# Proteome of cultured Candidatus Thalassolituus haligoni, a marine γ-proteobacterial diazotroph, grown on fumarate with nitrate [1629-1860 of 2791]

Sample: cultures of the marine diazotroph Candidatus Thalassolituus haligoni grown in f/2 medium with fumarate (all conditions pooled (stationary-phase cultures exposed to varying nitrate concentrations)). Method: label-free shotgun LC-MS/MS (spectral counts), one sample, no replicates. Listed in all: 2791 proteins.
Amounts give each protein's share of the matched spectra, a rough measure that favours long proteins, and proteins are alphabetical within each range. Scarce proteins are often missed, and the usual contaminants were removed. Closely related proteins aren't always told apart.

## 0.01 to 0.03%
gene_or_accession,name
peg1004,Nicotinate-nucleotide adenylyltransferase (EC 2.7.7.18)
peg1017,Proposed lipoate regulatory protein YbeD
peg1020,"Transglycosylase, Slt family"
peg1034,Lysine decarboxylase family
peg1055,Heavy metal sensor histidine kinase
peg1092,Transposase
peg1094,hypothetical protein
peg1098,Glutaminase (EC 3.5.1.2)
peg1112,"Urea ABC transporter, ATPase protein UrtD"
peg1117,Urease accessory protein UreE
peg1123,NADH pyrophosphatase (EC 3.6.1.22)
peg1162,Cellulose synthase catalytic subunit
peg1235,sensory box histidine kinase/response regulator
peg1248,Endonuclease III (EC 4.2.99.18)
peg1279,"CsdL (EC-YgdL) protein of the HesA/MoeB/ThiF family, part of the CsdA-E-L sulfur transfer pathway"
peg1280,Glutathione peroxidase family protein
peg1318,Alkylphosphonate utilization operon protein PhnA
peg1345,hypothetical protein
peg1349,Pyridoxine 5'-phosphate synthase (EC 2.6.99.2)
peg1411,UDP-3-O-[3-hydroxymyristoyl] glucosamine N-acyltransferase (EC 2.3.1.191)
peg1421,hypothetical protein
peg1423,Urea carboxylase (EC 6.3.4.6)
peg1426,Urea carboxylase-related aminomethyltransferase (EC 2.1.2.10)
peg1446,FIG002465: BNR repeat protein
peg1455,Putative TEGT family carrier/transport protein
peg1461,FAD pyrophosphatase (EC 3.6.1.18)
peg1480,Signal transduction histidine kinase
peg1482,Outer membrane protein W precursor
peg1485,Glutamate racemase (EC 5.1.1.3)
peg1496,hypothetical protein
peg15,3-oxoacyl-[ACP] reductase (EC 1.1.1.100)
peg1539,"PQQ-dependent oxidoreductase, gdhB family"
peg1547,Probable Co/Zn/Cd efflux system membrane fusion protein
peg1548,"Transcriptional regulator, TetR family"
peg1554,"Transcriptional regulator, LysR family"
peg1556,Coenzyme PQQ synthesis protein B
peg1568,8-amino-7-oxononanoate synthase (EC 2.3.1.47)
peg1587,Two-component response regulator
peg1611,hypothetical protein
peg165,Acetolactate synthase large subunit (EC 2.2.1.6)
peg1650,Exodeoxyribonuclease V alpha chain (EC 3.1.11.5)
peg1686,Phosphoribosylanthranilate isomerase (EC 5.3.1.24)
peg1748,Glutamate synthase
peg1758,Na(+)-translocating NADH-quinone reductase subunit D (EC 1.6.5.-)
peg1820,Nitric oxide -responding transcriptional regulator Dnr (Crp/Fnr family)
peg1823,Ribulose-5-phosphate 4-epimerase and related epimerases and aldolases
peg184,Mobile element protein
peg1850,Putative DNA-binding protein in cluster with Type I restriction-modification system
peg1866,Nudix-like NDP and NTP phosphohydrolase YmfB
peg1908,FIG003620: Proteophosphoglycan precursor
peg192,A/G-specific adenine glycosylase (EC 3.2.2.-)
peg195,hypothetical protein
peg1950,"Site-specific recombinase, phage integrase family"
peg1965,Mercuric resistance operon regulatory protein
peg1995,probable alpha helix chain yaiN
peg2003,Acetate kinase (EC 2.7.2.1)
peg2022,Cytochrome c family protein
peg2041,General secretion pathway protein K
peg2072,Lipoprotein releasing system ATP-binding protein LolD
peg2073,Lipoprotein releasing system transmembrane protein LolC
peg211,3-dehydroquinate synthase (EC 4.2.3.4)
peg2115,hypothetical protein
peg2143,Possible glycosyltransferase
peg2154,"Capsular polysaccharide ABC transporter, ATP-binding protein KpsT"
peg2161,Chitinase (EC 3.2.1.14)
peg2186,Adenosine deaminase (EC 3.5.4.4)
peg2189,Succinyl-CoA:3-ketoacid-coenzyme A transferase subunit B (EC 2.8.3.5)
peg219,Ribosomal RNA small subunit methyltransferase E (EC 2.1.1.-)
peg2192,hypothetical protein
peg2200,Endoglucanase E-4 precursor (EC 3.2.1.4)
peg2220,"Selenide,water dikinase (EC 2.7.9.3)"
peg2240,Thymidylate kinase (EC 2.7.4.9)
peg2242,Aminodeoxychorismate lyase (EC 4.1.3.38)
peg2251,"Similar to phosphoglycolate phosphatase, clustered with ribosomal large subunit pseudouridine synthase C"
peg2276,Surface lipoprotein
peg2312,hypothetical protein
peg2344,Salicylate hydroxylase (EC 1.14.13.1)
peg2347,hypothetical protein
peg236,Helicase PriA essential for oriC/DnaA-independent DNA replication
peg2382,Transglutaminase-like
peg2385,Aspartate aminotransferase (EC 2.6.1.1)
peg2403,DNA polymerase I (EC 2.7.7.7)
peg2415,hypothetical protein
peg2428,Membrane proteins related to metalloendopeptidases
peg2429,Acyl-CoA thioesterase II (EC 3.1.2.-)
peg2435,Cytochrome C550 (Soluble cytochrome C)
peg2444,Vanillate O-demethylase oxygenase subunit (EC 1.14.13.82)
peg2509,Crossover junction endodeoxyribonuclease RuvC (EC 3.1.22.4)
peg2525,hypothetical protein
peg2531,Oligopeptide transport system permease protein OppB (TC 3.A.1.5.1)
peg254,Small-conductance mechanosensitive channel
peg2557,"Nitrate ABC transporter, ATP-binding protein"
peg2560,Nitrate/nitrite transporter
peg2562,hypothetical protein
peg2570,Uncharacterized conserved protein
peg2595,Queuosine Biosynthesis QueC ATPase
peg2639,Enzyme involved in the deoxyxylulose pathway of isoprenoid biosynthesis
peg2641,Orotidine 5'-phosphate decarboxylase (EC 4.1.1.23)
peg2659,Segregation and condensation protein A
peg2665,YciL protein
peg2675,"Transcriptional regulator, TetR family"
peg2676,RNA-binding protein
peg2685,FAD-dependent pyridine nucleotide-disulphide oxidoreductase
peg2710,"Mutator mutT protein (7,8-dihydro-8-oxoguanine-triphosphatase) (EC 3.6.1.-) / Thiamin-phosphate pyrophosphorylase-like protein"
peg2729,Cell division protein MraZ
peg2732,"cGMP-dependent protein kinase 1, alpha isozyme (EC 2.7.11.1)"
peg2782,hypothetical protein
peg2792,Ferredoxin reductase
peg2798,hypothetical protein
peg2807,DNA repair protein RecN
peg2811,"Putative oligoketide cyclase/lipid transport protein, similarity with yeast ubiquinone-binding protein YOL008W"
peg2837,Triosephosphate isomerase (EC 5.3.1.1)
peg2847,hypothetical protein
peg287,hypothetical protein
peg2879,Sensory box histidine kinase
peg2891,tRNA dihydrouridine synthase B (EC 1.-.-.-)
peg2911,Type IV fimbrial biogenesis protein FimT
peg295,hypothetical protein
peg2972,FldA protein
peg2998,Extensin-like protein precursor
peg3005,"Transcriptional regulator, MerR family, associated with photolyase"
peg3065,Von Willebrand factor type A domain protein
peg311,Gamma-glutamyl-putrescine oxidase (EC1.4.3.-)
peg3137,hypothetical protein
peg3138,RNA polymerase sigma-70 factor
peg3140,hypothetical protein
peg3151,hypothetical protein
peg3154,Nuclease
peg3166,"Protocatechuate 4,5-dioxygenase beta chain (EC 1.13.11.8)"
peg3172,Septum formation protein Maf
peg3184,"Ubiquinol--cytochrome c reductase, cytochrome B subunit (EC 1.10.2.2)"
peg32,Sensor histidine kinase
peg3226,conserved repeat domain protein
peg3248,hypothetical protein
peg3253,"Glycogen synthase, ADP-glucose transglucosylase (EC 2.4.1.21)"
peg3257,YrbA protein
peg3278,"2,3-dihydroxy-p-cumate-3,4-dioxygenase (CmtC)"
peg33,Chemotaxis regulator - transmits chemoreceptor signals to flagelllar motor components CheY
peg3305,hypothetical protein
peg331,XdhC protein (assists in molybdopterin insertion into xanthine dehydrogenase)
peg3389,Preprotein translocase subunit SecE (TC 3.A.5.1.1)
peg3412,hypothetical protein
peg3417,Nitrogenase FeMo-cofactor carrier protein NifX
peg3429,Hydroxypyruvate isomerase (EC 5.3.1.22)
peg3434,FIG008443: hypothetical protein
peg3455,iron-chelator utilization protein
peg3472,Putrescine ABC transporter putrescine-binding protein PotF (TC 3.A.1.11.2)
peg3486,hypothetical protein
peg3513,"Urea carboxylase-related ABC transporter, ATPase protein"
peg3515,"Urea carboxylase-related ABC transporter, periplasmic substrate-binding protein"
peg3526,4-hydroxy-2-oxovalerate aldolase (EC 4.1.3.39)
peg3542,Aliphatic amidase AmiE (EC 3.5.1.4)
peg3550,Bifunctional protein: zinc-containing alcohol dehydrogenase
peg3555,"Phenol hydroxylase, FAD- and [2Fe-2S]-containing reductase component DmpP"
peg3591,"Benzoate 1,2-dioxygenase alpha subunit (EC 1.14.12.10)"
peg3627,Xanthine-guanine phosphoribosyltransferase (EC 2.4.2.22)
peg3629,Proline iminopeptidase (EC 3.4.11.5)
peg3639,Formyltetrahydrofolate deformylase (EC 3.5.1.10)
peg3641,Glutamate synthase
peg3649,"Electron transfer flavoprotein, beta subunit"
peg3663,"Regulatory protein, LuxR"
peg3684,"N-acetyl-L,L-diaminopimelate deacetylase (EC 3.5.1.47)"
peg3714,FIG01059433: hypothetical protein
peg3734,ATP-dependent DNA helicase RecG (EC 3.6.1.-)
peg3743,Phosphate regulon sensor protein PhoR (SphS) (EC 2.7.13.3)
peg3756,"Phosphogluconate repressor HexR, RpiR family"
peg3773,Molybdenum cofactor biosynthesis protein MoaE
peg3783,Protein YigP (COG3165) clustered with ubiquinone biosynthetic genes
peg3795,Cation efflux protein
peg38,Methionyl-tRNA formyltransferase (EC 2.1.2.9)
peg3822,"Transcriptional regulator, MarR family"
peg3830,Cobalt-containing nitrile hydratase subunit alpha (EC 4.2.1.84)
peg3841,Protease
peg3847,"Xanthine and CO dehydrogenases maturation factor, XdhC/CoxF family"
peg389,"oxidoreductase, short-chain dehydrogenase/reductase family"
peg3897,"Various polyols ABC transporter, periplasmic substrate-binding protein"
peg3966,hypothetical protein
peg3987,"Branched-chain amino acid ABC transporter, periplasmic substrate- binding protein"
peg3990,Uroporphyrinogen-III synthase (EC 4.2.1.75)
peg3992,Autolysis response regulater LytR
peg3999,hypothetical protein
peg400,Guanylate cyclase-related protein
peg4011,Chromosome (plasmid) partitioning protein ParA
peg4019,Ribonuclease P protein component (EC 3.1.26.5)
peg419,Putative transcriptional regulator
peg421,"Gentisate 1,2-dioxygenase (EC 1.13.11.4)"
peg450,hypothetical protein
peg467,Phenylacetate-coenzyme A ligase (EC 6.2.1.30) PaaF
peg470,"Phenylacetate-CoA oxygenase, PaaI subunit"
peg473,"Phenylacetic acid degradation protein PaaN, ring-opening aldehyde dehydrogenase (EC 1.2.1.3)"
peg479,"Transcriptional regulator, TetR family"
peg481,"Phenylpropionate dioxygenase and related ring-hydroxylating dioxygenases, large terminal subunit"
peg493,3-oxoacyl-[acyl-carrier protein] reductase (EC 1.1.1.100)
peg494,Fumarylacetoacetate hydrolase family protein
peg506,"TRAP transporter solute receptor, TAXI family precursor"
peg516,"TRAP-type C4-dicarboxylate transport system, periplasmic component"
peg536,"2,3-dihydroxybiphenyl 1,2-dioxygenase"
peg539,Flavodoxin reductases (ferredoxin-NADPH reductases) family 1
peg568,FIG003461: hypothetical protein
peg573,hypothetical protein
peg578,Dihydrodiol dehydrogenase (EC 1.3.1.56)
peg583,"Acetaldehyde dehydrogenase, acetylating, (EC 1.2.1.10) in gene cluster for degradation of phenols, cresols, catechol"
peg585,"2-polyprenylphenol hydroxylase and related flavodoxin oxidoreductases / CDP-6-deoxy-delta-3,4-glucoseen reductase-like"
peg601,DNA topoisomerase III (EC 5.99.1.2)
peg604,Positive regulator of phenol hydroxylase
peg605,"Catechol 2,3-dioxygenase (EC 1.13.11.2)"
peg618,Acriflavin resistance protein
peg630,Putative n-hydroxybenzoate hydroxylase
peg632,3-isopropylmalate dehydratase large subunit (EC 4.2.1.33)
peg638,FOG: GGDEF domain
peg666,Membrane-bound lytic murein transglycosylase C precursor (EC 3.2.1.-)
peg683,Translation elongation factor P
peg684,Translation elongation factor P Lys34:lysine transferase
peg713,NAD(P)HX epimerase / NAD(P)HX dehydratase
peg764,LysR-family transcriptional regulator
peg788,"2-C-methyl-D-erythritol 2,4-cyclodiphosphate synthase (EC 4.6.1.12)"
peg793,Lipoprotein NlpD
peg819,"TRAP-type C4-dicarboxylate transport system, periplasmic component"
peg83,Zinc uptake regulation protein ZUR
peg869,Ribonucleotide reductase transcriptional regulator NrdR
peg887,"Bis(5'-nucleosyl)-tetraphosphatase, symmetrical (EC 3.6.1.41)"
peg888,ApaG protein
peg90,"Putative esterase, FIGfam005057"
peg900,hypothetical protein
peg903,Septum formation protein Maf
peg908,Alkaline phosphatase (EC 3.1.3.1)
peg92,Nitrite-sensitive transcriptional repressor NsrR
peg931,TonB-dependent receptor
peg938,hypothetical protein
peg946,hypothetical protein
peg955,"Transcriptional regulator, LuxR family"
peg988,hypothetical protein